**I79_013417 (Polyadenylate-binding protein 2) in Cricetulus griseus [G3HRF0]**

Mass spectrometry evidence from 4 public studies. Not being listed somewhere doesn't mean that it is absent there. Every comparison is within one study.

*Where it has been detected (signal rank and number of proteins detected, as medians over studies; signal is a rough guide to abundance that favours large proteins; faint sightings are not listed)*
• CHO-K1 cells; #1200 of 4400 (3 studies, 980 to 2300)
• CHO-K1GS cells; #1800 of 4700 (1 study)

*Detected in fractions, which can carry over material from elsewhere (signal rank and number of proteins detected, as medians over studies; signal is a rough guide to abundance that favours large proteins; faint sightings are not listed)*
• CHO cells, subcellular fractions pooled; #1300 of 4600 (1 study)